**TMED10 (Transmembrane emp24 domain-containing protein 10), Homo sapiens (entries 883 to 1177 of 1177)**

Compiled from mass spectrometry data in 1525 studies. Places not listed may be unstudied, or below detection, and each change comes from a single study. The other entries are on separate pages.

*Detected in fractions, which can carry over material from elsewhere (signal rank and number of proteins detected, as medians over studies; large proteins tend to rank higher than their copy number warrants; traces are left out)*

• myeloma plasma cells, cell surface [rank 100 of 2000 (1 study)]
• MOLM-13 cells, mitochondria [rank 110 of 2100 (1 study)]
• fibroblasts, organelles (Homo sapiens with Murine respirovirus) [rank 190 of 6700 (1 study)]
• engineered vascular tissue, ECM-enriched extract (guanidine) [rank 220 of 7800 (1 study)]
• appendix, lysosome-enriched fraction [rank 120 of 2100 (1 study)]
• myoblasts, membranes [rank 140 of 3000 (1 study)]
• U2OS cells, mitochondrial membranes [rank 150 of 3600 (1 study)]
• Ewing sarcoma xenograft tumors, plasma membrane (Homo sapiens with Mus musculus) [rank 110 of 1800 (1 study)]
• HEK293F cells, microsomes [rank 160 of 3500 (1 study)]
• induced pluripotent stem cells, mitochondria-enriched membranes [rank 160 of 3300 (1 study)]
• adipocytes, extracellular vesicles [rank 86 of 920 (1 study)]
• iPSC-derived cardiac fibroblast matrix, decellularized extracellular matrix [rank 220 of 5700 (1 study)]
• lung adenocarcinoma cell lines, membranes [rank 140 of 2200 (1 study)]
• 16HBE14o- cells, microvesicles [rank 190 of 3800 (1 study)]
• rhabdomyosarcoma cells, membranes [rank 200 of 4500 (1 study)]
• dermal fibroblasts, extracellular matrix [rank 120 of 1400 (1 study)]
• MCF-7 cells, extracellular vesicles [rank 120 of 1500 (2 studies, 42 to 200)]
• pancreatic cancer cell lines, nucleus [rank 180 of 2800 (1 study)]
• PNT2 cells, membranes [rank 180 of 3000 (1 study)]
• neuroblastoma xenograft, plasma membrane [rank 220 of 4300 (1 study)]
• U2OS cells, mitochondria-enriched membranes [rank 220 of 3900 (1 study)]
• HEK293T cells, gel filtration complex fractions [rank 140 of 1500 (1 study)]
• K562 cells, mitochondria [rank 210 of 3100 (1 study)]
• LAPC-4 cells, extracellular vesicles [rank 290 of 5600 (1 study)]
• skin, amyloid fibril extract [rank 170 of 1900 (1 study)]
• myeloma cell lines, cell surface [rank 120 of 850 (1 study)]
• aortic valve, extracellular vesicles [rank 120 of 900 (1 study)]
• RPMI 8226 cells, cell surface [rank 220 of 2900 (2 studies, 150 to 290)]
• THP-1 macrophages, lipid droplets [rank 160 of 1600 (1 study)]
• K562 cells, mitochondria insoluble fraction [rank 220 of 2700 (1 study)]
• retina, RIPA buffer extract [rank 290 of 4600 (1 study)]
• liver, microsomes [rank 270 of 3800 (1 study)]
• IMR-90 cells, insoluble fraction [rank 370 of 7300 (1 study)]
• P493-6 cells, membranes [rank 230 of 2700 (1 study)]
• glomerulus, cellular fraction [rank 210 of 2300 (1 study)]
• kidney organoids, cellular fraction [rank 300 of 4100 (1 study)]
• HEK293T cells, SEC61b-positive ER membrane vesicles [rank 190 of 1700 (1 study)]
• HCT116 cells, membranes [rank 260 of 3100 (2 studies, 250 to 270)]
• NCI-H358 cells in decellularized lung scaffold, extracellular matrix extract (Homo sapiens with Rattus norvegicus) [rank 250 of 3000 (1 study)]
• kidney tubulointerstitium, cellular fraction [rank 210 of 2000 (1 study)]
• fetal cortex cerebroids, insoluble extracellular matrix fraction [rank 240 of 2500 (1 study)]
• glioblastoma cells, mitochondria-associated membranes [rank 420 of 7500 (1 study)]
• HIPEC cells, extracellular vesicles (Homo sapiens with Human betaherpesvirus 5) [rank 230 of 2300 (1 study)]
• MCF7 cells, membrane and organelle fraction [rank 210 of 1800 (1 study)]
• HCT116 cells, mitochondria [rank 260 of 2700 (1 study)]
• fibroblasts, mitochondria [rank 240 of 2300 (1 study)]
• A549 cells, late endosomes (Homo sapiens with Influenza A virus) [rank 430 of 7200 (1 study)]
• DOK cells, migrasomes [rank 250 of 2300 (1 study)]
• PC-3 cells, extracellular vesicles [rank 240 of 2100 (2 studies, 130 to 360)]
• HEK293T cells, mitochondria [rank 290 of 2800 (2 studies, 180 to 400)]
• BJ fibroblasts, protein aggregates [rank 210 of 1500 (1 study)]
• Caco-2 cells, membranes [rank 280 of 2600 (1 study)]
• HCT116 cells, nucleus [rank 360 of 4100 (2 studies, 260 to 460)]
• kidney organoids, extracellular matrix [rank 330 of 3500 (1 study)]
• ascites, extracellular vesicles [rank 220 of 1500 (1 study)]
• NCCIT cells, membranes [rank 340 of 3400 (1 study)]
• SUM159PT cells, lipid droplets [rank 150 of 620 (1 study)]
• brain white matter, myelin [rank 400 of 4600 (1 study)]
• L363 cells, cell surface [rank 320 of 3000 (1 study)]
• N/TERT keratinocytes, cell surface [rank 320 of 2800 (1 study)]
• IMR-90 cells, soluble fraction [rank 510 of 7100 (1 study)]
• CD138+ myeloma plasma cells, cell surface [rank 140 of 510 (1 study)]
• HEK293 cells, mitochondria [rank 370 of 3400 (5 studies, 290 to 510)]
• HEK293T cells, extracellular vesicles [rank 360 of 3400 (2 studies, 25 to 700)]
• trophectoderm stem cells, nanovesicles [rank 290 of 2100 (1 study)]
• NCI-H358 tumoroids, extracellular matrix extract [rank 330 of 2500 (1 study)]
• 16HBE14o- cells, microvesicles (Homo sapiens with Mycobacteroides abscessus) [rank 460 of 4500 (1 study)]
• retinal pigment epithelium, mitochondria-enriched fraction [rank 440 of 4100 (1 study)]
• fibroblasts, nucleus (Homo sapiens with Murine respirovirus) [rank 570 of 6600 (1 study)]
• carotid atherosclerotic plaque, extracellular vesicles [rank 220 of 980 (2 studies, 200 to 240)]
• MCF10A cells, extracellular vesicles [rank 230 of 1000 (1 study)]
• HIPEC cells, extracellular vesicles [rank 340 of 2200 (1 study)]
• fibroblasts, nucleus [rank 590 of 6600 (1 study)]
• virions (Zaire ebolavirus with Homo sapiens) [rank 420 of 3300 (1 study)]
• TOM-1 cells, cell surface [rank 350 of 2300 (1 study)]
• K562 cells, lysosomes [rank 440 of 3700 (1 study)]
• HEK293T cells, lysosomes [rank 380 of 2700 (1 study)]
• umbilical vein endothelial cells, mitochondria (Homo sapiens with Acinetobacter baumannii) [rank 370 of 2600 (1 study)]
• SUP-B15 cells, cell surface [rank 360 of 2300 (1 study)]
• lung, soluble fraction [rank 360 of 2300 (1 study)]
• MDA-MB-231 cells, extracellular vesicles [rank 320 of 1800 (3 studies, 140 to 500)]
• SEM cells, cell surface [rank 380 of 2400 (1 study)]
• RPE1 cells, chromatin [rank 530 of 4600 (1 study)]
• BEAS-2B cells, cytoplasm [rank 490 of 3800 (1 study)]
• bone marrow, extracellular vesicles [rank 240 of 950 (1 study)]
• MRC-5 cells, extracellular vesicles [rank 230 of 830 (1 study)]
• U2OS cells, microtubule-enriched residue [rank 440 of 2800 (1 study)]
• foreskin fibroblasts, cytoplasm [rank 630 of 5900 (1 study)]
• virions (Human betaherpesvirus 5 with Homo sapiens) [rank 410 of 2300 (2 studies, 320 to 500)]
• gastric mucus, mucus [rank 270 of 970 (1 study)]
• IMR-90 cells, lysosomes [rank 310 of 1300 (1 study)]
• SK-BR-3 cells, membranes [rank 430 of 2500 (1 study)]
• HUVEC, extracellular matrix deposit [rank 360 of 1700 (1 study)]
• endometrial tumor, extracellular vesicles [rank 260 of 900 (1 study)]
• EBV B lymphoblastoid cells, cell surface [rank 460 of 2700 (1 study)]
• OMM2.5 cells, extracellular vesicles [rank 350 of 1600 (1 study)]
• BV-173 cells, cell surface [rank 460 of 2500 (1 study)]
• HEK293 cells, nucleoplasm [rank 580 of 3700 (2 studies, 560 to 590)]
• C91/PL cells, virions (Homo sapiens with Human T-lymphotropic virus 1) [rank 430 of 2100 (1 study)]
• SH-SY5Y cells, mitochondria [rank 520 of 3000 (1 study)]
• HEK293 cells, exported nanoparticle-condensate complexes [rank 490 of 2500 (1 study)]
• red blood cells, membranes [rank 330 of 1100 (1 study)]
• AMO-1 cells, cell surface [rank 510 of 2600 (3 studies, 500 to 590)]
• vascular smooth muscle cells, extracellular vesicles [rank 620 of 3900 (1 study)]
• foreskin fibroblasts, nucleus [rank 660 of 4500 (1 study)]
• HT-29 cells, extracellular vesicles [rank 480 of 2300 (1 study)]
• bronchial epithelial cells, mucus [rank 640 of 4000 (1 study)]
• SU-DHL-5 cells, chromatin [rank 600 of 3400 (1 study)]
• liver, RIPA-soluble fraction [rank 490 of 2200 (1 study)]
• cerebral cortex, microvessels [rank 800 of 6100 (1 study)]
• fetal cortex cerebroids, soluble ECM fraction [rank 550 of 2800 (1 study)]
• KG-1a cells, SMA-resistant membranes [rank 540 of 2700 (1 study)]
• U2OS cells, chromatin [rank 700 of 4400 (2 studies, 600 to 800)]
• PLB-985 cells, extracellular vesicles (Homo sapiens with Aspergillus fumigatus) [rank 410 of 1500 (1 study)]
• K562 cells, mitochondria soluble fraction [rank 500 of 2200 (1 study)]
• pancreatic cancer cell lines, cell surface [rank 650 of 3600 (1 study)]
• liver, low-speed pellet [rank 660 of 3600 (1 study)]
• lung, insoluble fraction [rank 410 of 1400 (1 study)]
• brain microvascular endothelial cells, extracellular vesicles [rank 600 of 2900 (1 study)]
• RS4;11 cells, cell surface [rank 590 of 2600 (1 study)]
• U2OS cells, mitochondria [rank 530 of 2100 (1 study)]
• apoptotic bodies, extracellular vesicles [rank 550 of 2200 (1 study)]
• MDA-MB-231 cells, cytosol [rank 800 of 4200 (1 study)]
• HEK293F cells, sucrose cushion pellet [rank 580 of 2000 (1 study)]
• BEAS-2B cells, nucleus [rank 780 of 3600 (1 study)]
• HEK293 cells, soluble fraction [rank 870 of 4300 (1 study)]
• iPSC-derived cortical neurons, insoluble fraction [rank 760 of 3200 (1 study)]
• REH cells, cell surface [rank 640 of 2300 (1 study)]
• U2OS cells, nucleus [rank 780 of 3100 (1 study)]
• iPSC-derived astrocytes, extracellular vesicles (Homo sapiens with JC polyomavirus) [rank 850 of 3600 (1 study)]
• LNCaP cells, extracellular vesicles [rank 910 of 3800 (1 study)]
• nasal epithelial cells, mucus [rank 940 of 4000 (1 study)]
• HAP1 cells, mitochondria [rank 820 of 2700 (1 study)]
• MDA-MB-231 cells, nucleus [rank 1100 of 4600 (1 study)]
• BLaER1 cells, chromatin [rank 1100 of 4800 (1 study)]
• iPSC-derived astrocytes, extracellular vesicles [rank 990 of 3600 (1 study)]
• retina, lysis buffer extract [rank 1200 of 4400 (1 study)]
• PC-3 cells, membranes [rank 1200 of 4600 (1 study)]
• angular gyrus, sarkosyl-insoluble fraction [rank 1600 of 7500 (1 study)]
• fibroblasts, cytosol [rank 1600 of 6100 (1 study)]
• fibroblasts, cytosol (Homo sapiens with Murine respirovirus) [rank 1600 of 5900 (1 study)]
• K562 cells, NP-40-soluble fraction [rank 1500 of 5400 (1 study)]
• HEK293F cells, cytoplasm [rank 1700 of 5700 (1 study)]

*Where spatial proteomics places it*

• endoplasmic reticulum [MRC-5 cells, fibroblasts, THP-1 cells]

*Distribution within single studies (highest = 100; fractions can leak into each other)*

• T47D cells 100, MCF7 cells 89, HCC1419 cells 81, HCC38 cells 78, down to SUM149PT cells 49
• SUM185PE cells 100, HCC2157 cells 74, MDA-MB-453 cells 74, MDA-MB-231 cells 67, down to HCC1599 cells 45
• hepatocytes 100, Kupffer cells 51, hepatic stellate cells 47, liver sinusoidal endothelial cells 23
• TOM-1 cells cell surface 100, SUP-B15 cells cell surface 83, SEM cells cell surface 83, BV-173 cells cell surface 75, down to BEL-1 cells cell surface 13
• ME-1 cells 100, MM1 cells 78, HL-60 cells 76, ML-2 cells 67, down to HEL92.1.7 cells 24
• foreskin fibroblasts 100, 2102Ep cells 53, embryonic stem cells 35
• iPSC-derived endothelial cells 100, HUVEC 81, induced pluripotent stem cells 42
• fractions of trophectoderm stem cells: nanovesicles 100, whole 60, extracellular vesicles 39
• SK-N-AS cells 100, HEK293T cells 49, Jurkat cells 48, CAL-33 cells 48
• HepG2 cells 100, PLC/PRF/5 cells 82, SNU-182 cells 79, SNU-387 cells 66, down to HuH-1 cells 27
• MCF7 cells 100, A431 cells 83, NCI-H2030 cells 67, SK-MEL-2 cells 65, down to Jurkat cells 48
• SW1990 cells 100, PANC-1 cells 34, Panc 10.05 cells 32, AsPC-1 cells 31, down to HPAC cells 26
• HepG2 cells 100, PLC/PRF/5 cells 82, SNU-182 cells 79, SNU-387 cells 66, down to PH5CM-LTb1 cells 26
• SH-SY5Y cells 100, NBL-S cells 57, NLF cells 44
• CaOV3 cells 100, JHOC-5 cells 85, OVSAHO cells 80, SK-OV-3 cells 57, down to KURAMOCHI cells 43
• T47D cells mitochondria 100, MDA-MB-231 cells mitochondria 19, MCF-12F cells mitochondria 7
• NOMO-1 cells 100, MOLM-16 cells 58, K562 cells 38
• fractions of HEK293T cells: REEP5-positive ER membrane vesicles 100, microsomes 23, whole 4
• fractions of HEK293T cells: SEC61b-positive ER membrane vesicles 100, microsomes 31, whole 11
• fractions of MDA-MB-231 cells: motile vesicles 100, large extracellular vesicles 80, blebbisomes 49, small extracellular vesicles 13

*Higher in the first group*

• 6 Gy irradiation (48 h) vs untreated, in PBRM1 knockout cells — human 1BR3-hTERT immortalized fibroblasts — 1.4-fold (n=2)
• Entamoeba histolytica infection vs uninfected — 3D intestinal tissue model of human colon — quantified only in infected (n=3)
• osteogenic induction for 14 days vs growth medium (day 0), mock control cells — human ASC/TERT1 adipose-derived mesenchymal stem cells carrying an empty vector — 1.7-fold (n=3)
• EBV infection (14 days) vs uninfected — primary B cells isolated from human peripheral blood and cultured — 1.3-fold (n=3)
• EBV infection (28 days) vs uninfected — primary B cells isolated from human peripheral blood and cultured — 1.4-fold (n=3)
• adipogenic differentiation (14 days) vs undifferentiated — human bone marrow-derived mesenchymal stromal cells expanded in culture — 1.8-fold (n=5)
• triple-negative breast tumor vs matched adjacent non-tumor tissue — surgically resected breast tissue from patients with triple-negative breast cancer — 1.6-fold (n=9)
• cortical organoids (IDMA medium) vs undifferentiated iPSCs — 10-week cortical organoids differentiated from human induced pluripotent stem cells vs human induced pluripotent stem cells (UCLiOO017-A-1 line) — 2-fold (n=3)
• cortical organoids (BrainPhys medium) vs undifferentiated iPSCs — 10-week cortical organoids differentiated from human induced pluripotent stem cells vs human induced pluripotent stem cells (UCLiOO017-A-1 line) — 2.2-fold (n=3)
• Torin plus ATR inhibitor vs Torin alone — cultured human cells (FamC set) — 1.3-fold (n=4)
• STM METTL3 inhibitor vs DMSO — cultured human cells — 1.3-fold (n=4)
• 30 days of differentiation vs undifferentiated stem cells — human neocortex-derived neuroepithelial stem cell cultures — 2.1-fold (n=3)
• 60 days of differentiation vs undifferentiated stem cells — human neocortex-derived neuroepithelial stem cell cultures — 2.6-fold (n=3)
• 90 days of differentiation vs undifferentiated stem cells — human neocortex-derived neuroepithelial stem cell cultures — 2.4-fold (n=3)
• 120 days of differentiation vs undifferentiated stem cells — human neocortex-derived neuroepithelial stem cell cultures — 1.5-fold (n=2)
• Barrett's esophagus vs normal esophagus — esophageal biopsies from humans — 3.9-fold (n=5)
• 5 µM FRB44 vs untreated — patient-derived GNS166 glioma stem cells cultured as adherent neural stem cell cultures — 1.6-fold (n=4)
• 5 µM FRB56 vs untreated — patient-derived GNS166 glioma stem cells cultured as adherent neural stem cell cultures — 1.6-fold (n=4)
• E326K GCase overexpression vs empty vector — human Flp-In T-REx HEK293 cells inducibly expressing V5-FLAG-tagged GCase or empty vector — 1.6-fold (n=2)
• MRPS31 knockout vs wild type — human HEK293 cells — 1.6-fold (n=4)
• MG132 vs DMSO in cysteine-free medium — human HEK293T cells — 1.6-fold (n=4)
• day 20 of HC3X differentiation vs day 0 undifferentiated — human induced pluripotent stem cells undergoing hepatogenic differentiation — 1.7-fold (n=4)
• RSL3 vs vehicle (DMSO) — human HT-1080 fibrosarcoma cells — 1.4-fold (n=3)
• ionizing radiation-induced senescence vs proliferating cells — human hTERT RPE-1 retinal pigment epithelial cells — 1.5-fold (n=4)
• day 7 vs day 0 of differentiation — human imBMEP-A immortalized bone marrow erythroid progenitor cells — 2-fold (n=8)
• replicative senescent vs proliferative, both ATP-supplemented — NP-40-insoluble fraction of human IMR90 lung fibroblasts — 1.5-fold (n=4)
• 9 days of differentiation vs undifferentiated iPSCs — human iPSC-derived NGN2-induced glial-free excitatory neurons (igNeurons) differentiated from iPSCs — 1.7-fold (n=3)
• day 14 of neuronal induction vs undifferentiated iPSCs — human iPSC-derived cells carrying doxycycline-inducible NGN2, cultured feeder-free — 1.6-fold (n=3)
• iPSC 201B7 vs parental dermal fibroblasts — human induced pluripotent stem cells 201B7 vs human dermal fibroblasts HDF1388 in culture — 1.8-fold (n=3)
• JC polyomavirus infection (day 28) vs mock infection — small extracellular vesicles from the supernatant of human iPSC-derived astrocytes — 1.7-fold (n=4)
• TNFα and IL-1β stimulation (14 days) vs unstimulated — small extracellular vesicles from the supernatant of human iPSC-derived astrocytes — 1.6-fold (n=5)
• day 60 vs day 5 of maturation, cTnC D65A mutant — human iPSC-derived cardiomyocytes — 2.4-fold (n=3)
• iPSC-derived endothelial cells (day 21) vs undifferentiated iPSCs — human iPSC-derived endothelial cells vs human induced pluripotent stem cells — 2.4-fold (n=3)
• day 17 of differentiation vs day 0 — human induced pluripotent stem cells differentiated into keratinocytes in culture — 2.1-fold (n=5)
• day 5 vs day 0 of doxycycline-induced NGN3 differentiation — human NGN3-inducible iPSC-derived neurons (NGN3m line) differentiated in culture — 1.6-fold (n=3)
• day 4 of differentiation vs day 0 iPSCs — human Ff-I01 iPSCs differentiated into hepatocyte-like cells in 2D culture — 2.5-fold (n=2)
• day 7 of differentiation vs day 0 iPSCs — human Ff-I01 iPSCs differentiated into hepatocyte-like cells in 2D culture — 3.2-fold (n=3)
• day 9 of differentiation vs day 0 iPSCs — human Ff-I01 iPSCs differentiated into hepatocyte-like cells in 2D culture — 2.3-fold (n=3)
• day 11 of differentiation vs day 0 iPSCs — human Ff-I01 iPSCs differentiated into hepatocyte-like cells in 2D culture — 2.4-fold (n=3); this study has 3 more such comparisons
• imatinib-resistant K562IR vs imatinib-sensitive K562 — exosomes from human K562 chronic myeloid leukemia cells — quantified only in resistant (n=5)
• ATP6V1E1 knockdown vs non-targeting control — lysosomes isolated by Lyso-IP from human K562 CRISPRi cells (total lysosomal extract) — 1.9-fold (n=3)
• imatinib-resistant ImR vs parental K562, both drug-free — human K562 chronic myeloid leukemia cells and their imatinib-resistant derivative ImR — 1.5-fold (n=4)
• chromophobe renal cell carcinoma tumour vs adjacent healthy kidney tissue — adjacent non-tumour kidney tissue from patients with chromophobe renal cell carcinoma — 1.5-fold (n=10)
• differentiation day 4 (96 h) vs proliferating myoblasts (day -1) — immortalized human KM155C25 skeletal muscle satellite cells — 1.4-fold (n=3)
• LNCaP prostate cancer cells vs benign RWPE-1 cells, both in MEM — human LNCaP prostate cancer cells vs human RWPE-1 benign prostate epithelial cells — 1.5-fold (n=3)
• 10 nM R1881 vs ethanol vehicle — human LNCaP cells grown in charcoal-stripped serum medium — 1.7-fold (n=3)
• compound T (48 h) vs DMSO — human LNCaP cells — 1.8-fold (n=3)
• fibrotic uninvolved airways vs non-fibrotic control airways — airway cells laser-microdissected from human lung tissue sections — 3.6-fold (n=6)
• fibrotic honeycomb airways vs non-fibrotic control airways — airway cells laser-microdissected from human lung tissue sections — 4.3-fold (n=6)
• TGF-β1 (10 days) vs untreated — human MCF10A cells — 1.3-fold (n=2)
• palbociclib (7 days) vs DMSO, in serum-containing medium — human MDA-MB-231 breast cancer cells — 1.6-fold (n=2)
• palbociclib (7 days) vs DMSO, serum-free medium for the last 24 h — human MDA-MB-231 breast cancer cells — 1.6-fold (n=3)
• day 59 duct-like organoids vs day 13 pancreatic progenitors — pancreatic cells differentiated in vitro from human embryonic stem cell line HUES8 — 1.7-fold (n=3)
• 5 uM brequinar (7 days) vs DMSO — human PaTu-8902 pancreatic cancer cells — 1.5-fold (n=3)
• compound T (48 h) vs DMSO — human PC3 cells — 1.7-fold (n=3)
• blood frozen at -80 °C for 21 days vs fresh, ghosts — hemoglobin-depleted erythrocyte ghosts from human donor blood — 5.3-fold (n=3)
• blood frozen at -80 °C for 21 days vs fresh, extruded vesicles — erythrocyte membrane vesicles extruded from ghosts of human donor erythrocytes — 4.1-fold (n=3)
• palbociclib 6 days vs 2 days — human RPE1 cells arrested in G1 with palbociclib — 1.4-fold (n=3)
• 10 µM TBBPA vs DMSO (8 days) — in vitro differentiated human SGBS adipocytes — 2-fold (n=4)
• retinoic acid in 10% FBS for 6 days vs undifferentiated — human SH-SY5Y neuroblastoma cells — 2.4-fold (n=3)
• retinoic acid then retinoic acid plus TPA in 10% FBS for 6 days vs undifferentiated — human SH-SY5Y neuroblastoma cells — 1.6-fold (n=3)
• lesional vs normally looking skin of psoriasis patients — skin biopsies of human volunteers and psoriasis patients — 1.8-fold (n=5)
• 2 days after wounding vs 1 day after wounding — full-thickness skin biopsies from leg wounds of healthy older adults — 1.4-fold (n=14)
• 7 days after wounding vs 1 day after wounding — full-thickness skin biopsies from leg wounds of healthy older adults — 1.4-fold (n=14)
• FB23-2 (8 µM, 24 h) vs DMSO — patient-derived SU-DIPGXIII diffuse midline glioma cells — 2.7-fold (n=3)
• oxaliplatin vs untreated, both with scramble siRNA — human SW620 colorectal cancer cells — 2.2-fold (n=3)
• oxaliplatin vs untreated, both with OGT knockdown — human SW620 colorectal cancer cells — 1.8-fold (n=3)
• Semliki Forest virus infection vs mock — human THP-1 cells — 1.8-fold (n=4)
• ERAP1 inhibitor compound 3 (10 µM, 6 days) vs DMSO control — human THP-1 leukemia cells — 1.5-fold (n=3)
• PMA-differentiated M0 macrophages vs undifferentiated THP-1 monocytes — PMA-differentiated human THP-1 macrophages vs human THP-1 cells — 1.9-fold (n=3)
• DON vs untreated — human U937 promonocytic cells — 1.5-fold (n=3)
• DON plus prostratin vs untreated — human U937 promonocytic cells — 1.5-fold (n=3)
• etoposide-resistant WERI-ETOR vs parental WERI-RB1 — human WERI-RB1 retinoblastoma cells — 1.6-fold (n=5)

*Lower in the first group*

• dBET6-resistant vs parental — human A1847 ovarian cancer cells — 1.6-fold (n=4)
• thalidomide-degrader-resistant vs parental — human A1847 ovarian cancer cells — 2.8-fold (n=4)
• term vs second trimester gestation — extracellular vesicles isolated from human amniotic fluid — 1.6-fold (n=6)
• BT-549 triple-negative breast cancer cells vs non-tumorigenic MCF-10A cells — human BT-549 breast cancer cells vs human MCF-10A breast epithelial cells — 1.5-fold (n=9)
• invasive carcinoma vs FOXJ1-negative epithelium — laser-microdissected epithelial cells from human fallopian tube lesions and high-grade serous carcinoma — 1.5-fold (n=6)
• 1 uM niclosamide vs DMSO — human foreskin fibroblasts (HFF) — 3.1-fold (n=3, technical repeats)
• chronic BRAF-inhibitor resistant vs parental, both DMSO-treated — human K029A melanoma cells — 1.8-fold (n=3)
• co-culture with neural progenitor cells vs spheroids alone — human MCF-7 breast cancer cells FACS-sorted from 3D spheroids — 1.8-fold (n=4)
• MDA-MB-231 triple-negative breast cancer cells vs non-tumorigenic MCF-10A cells — human MDA-MB-231 breast cancer cells vs human MCF-10A breast epithelial cells — 1.8-fold (n=9)
• pancreatoblastoma vs normal — formalin-fixed paraffin-embedded pancreas tissue from people — 2-fold (n=9)
• pancreatic ductal adenocarcinoma vs normal — formalin-fixed paraffin-embedded pancreas tissue from people — 2-fold (n=9)
• pancreatoblastoma vs acinar cell carcinoma — formalin-fixed paraffin-embedded pancreas tissue from people — 2-fold (n=10)
• ZNF217 knockout vs wild type — human RC-K8 lymphoma cell clones — 1.4-fold (n=4)
• 48 h after enzymatic dissociation vs undissociated monolayer — human induced pluripotent stem cell-derived retinal pigment epithelium monolayers — 1.4-fold (n=3)
• enlarged cells vs contact-inhibited cells, both in palbociclib for 6 days — human RPE1 cells arrested in G1 with palbociclib — 1.3-fold (n=3)
• MPP8 knockout vs non-targeting control — human SK-N-BE2 neuroblastoma cells expressing Cas9 — 1.5-fold (n=3)

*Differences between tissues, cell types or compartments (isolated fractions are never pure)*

• embryonal carcinoma cells vs foreskin fibroblasts — Homo sapiens — 1.7-fold lower (n=3)
• late vs early endosomes, infected without amphotericin B — Homo sapiens A549 cells — 3-fold lower (n=3)
• adipocyte-fraction EVs vs stromal vascular fraction EVs — Homo sapiens extracellular vesicles — 2.7-fold higher (n=11)
• primary adipocytes vs stromal vascular fraction — Homo sapiens — 1.5-fold lower (n=7)
• density fraction 4 (endo-lysosomal-enriched EVs) vs fraction 1 (plasma membrane-enriched EVs) — extracellular vesicles isolated by density gradient from postmortem brain tissue of individuals with Alzheimer's disease — 2.1-fold higher (n=8)
• density fraction 7 (mitochondria-enriched EVs) vs fraction 4 (endo-lysosomal-enriched EVs) — extracellular vesicles isolated by density gradient from postmortem brain tissue of individuals with Alzheimer's disease — 1.9-fold higher (n=8)
• density fraction 8 vs fraction 1 — extracellular vesicles isolated by density gradient from postmortem brain tissue of individuals with Alzheimer's disease — 2.2-fold higher (n=5)
• CAF secretome vs colorectal cancer cell secretome — Homo sapiens culture medium — 1.4-fold higher (n=9)
• cancer-associated fibroblasts vs cancer cell lines — Homo sapiens — 1.8-fold higher (n=3)
• MAIT cells vs non-MAIT CD8+ T cells — FACS-sorted T cell populations from peripheral blood of healthy adult volunteers — 2.2-fold higher (n=3)
• membrane/organelle fraction vs cytosol, resting cells — Homo sapiens CD4+ T cells — 5-fold higher (n=3)
• isolated cerebral vessels vs bulk cortical tissue — cortical brain tissue of healthy adult humans — 11-fold higher (n=4)
• nucleus vs cytoplasm in mock-infected cells — Homo sapiens cultured cells — 4.7-fold lower (n=4)
• embryonic stem cells vs foreskin fibroblasts — Homo sapiens — 2.5-fold lower (n=3)
• fibroblasts vs embryonic stem cells — Homo sapiens — 2-fold higher (n=3)
• fibroblasts vs iPSCs — Homo sapiens — 1.7-fold higher (n=3)
• foreskin fibroblasts vs H9 embryonic stem cells — Homo sapiens — 1.5-fold higher (n=3)
• foreskin fibroblasts vs HS980 embryonic stem cells — Homo sapiens — 1.4-fold higher (n=3)
• HBMEC/ciB vs hCMEC/D3 plasma membrane — Homo sapiens plasma membrane — 1.5-fold lower (n=3)
• immortalized HCMEC/D3 cells vs primary HBMVEC — Homo sapiens — 1.6-fold lower (n=3)
• microsomes vs cell lysate — human HEK293T cells expressing cleavable epitope-tagged REEP5 — 5.1-fold higher (n=3)
• microsomes vs cell lysate — human HEK293T cells expressing cleavable epitope-tagged SEC61b — 2.4-fold higher (n=3)
• hepatic stellate cells vs hepatocytes — Homo sapiens — 1.8-fold lower (n=3)
• HepG2 cells vs PH5CH hepatocytes — Homo sapiens — 2.5-fold higher (n=3)
• HUVECs vs iPSCs — Homo sapiens — 1.8-fold higher (n=3)
• hiPS cells vs HEK293 cells, both carrying inducible KRAB-dCas9 — Homo sapiens — 1.9-fold higher (n=3)
• neurites vs somata, wild-type ZNF804A — Homo sapiens iPSC-derived cortical neurons — 1.8-fold lower (n=5)
• 100,000 g pellet vs 10,000 g pellet — extracellular vesicles from conditioned medium of human Jurkat cells — 1.8-fold higher (n=3)
• KURAMOCHI vs OVSAHO cells — Homo sapiens — 1.9-fold lower (n=6)
• KURAMOCHI vs CAOV3 cells — Homo sapiens — 2.4-fold lower (n=6)
• liver sinusoidal endothelial cells vs hepatocytes — Homo sapiens — 4.1-fold lower (n=3)
• blood vessels vs alveoli — laser-microdissected formalin-fixed paraffin-embedded lung sections from people with idiopathic pulmonary fibrosis — 2.6-fold lower (n=3)
• MCF-7 vs HEK293 cells — Homo sapiens — 2.5-fold higher (n=3)
• MoVes vs small EVs — extracellular vesicles from human MDA-MB-231 breast cancer cells — 7.9-fold higher (n=3)
• monocytes vs CD8+ T cells — Homo sapiens — 1.8-fold higher (n=4)
• stroma vs tumor epithelium — Homo sapiens — 1.6-fold lower (n=15)
• RKO cells vs iPSCs — Homo sapiens — 1.4-fold higher (n=3)
• SCC-25 cells vs HSC-6 cells — Homo sapiens — 2.2-fold higher (n=3)
• small extracellular vesicles vs cell lysate — human SW480 colorectal cancer cells — 2.5-fold lower (n=3)
• small extracellular vesicles vs cell lysate — human SW620 colorectal cancer cells — 4.8-fold lower (n=3)
• large extracellular vesicles vs cell lysate — human SW620 colorectal cancer cells — 1.5-fold lower (n=3)
• whole adipose tissue vs stromal vascular fraction — Homo sapiens — 1.7-fold lower (n=7)